== Bacillus subtilis bacD (Alanine--anticapsin ligase) ==

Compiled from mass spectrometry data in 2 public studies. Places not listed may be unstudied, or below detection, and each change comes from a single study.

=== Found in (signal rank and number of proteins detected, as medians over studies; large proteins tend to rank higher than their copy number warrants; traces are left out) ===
* pellicle biofilm [rank 540 of 2500 (1 study)]

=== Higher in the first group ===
* 60 min at 54 °C vs before heat shock, wild type, in Bacillus subtilis cultures grown in LB medium at 37 °C: 15x (n=3)

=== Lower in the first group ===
* ymcA deletion vs wild type, 60 min after shift to 54 °C, in Bacillus subtilis cultures grown in LB medium at 37 °C: 3.5x (n=3)